diphosphoinositol-pentakisphosphate 1-kinase (PF3D7_1430300) in Plasmodium falciparum

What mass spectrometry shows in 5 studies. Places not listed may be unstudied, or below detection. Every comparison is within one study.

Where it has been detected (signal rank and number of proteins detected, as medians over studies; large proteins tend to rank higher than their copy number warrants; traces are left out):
- stage V gametocytes  rank 890 of 2300 (1 study)
- cultured cells  rank 1600 of 3800 (2 studies, 1300 to 2000)
- asexual blood stage (Plasmodium falciparum with Homo sapiens)  rank 2300 of 5900 (1 study)

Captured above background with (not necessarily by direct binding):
- streptavidin pull-downs from schizont-stage Plasmodium falciparum NF54 parasites cultured in human erythrocytes | PfSAMS-GFP-BirA pull-down vs wild-type NF54 control pull-down | quantified only in PfSAMS BioID (n=3)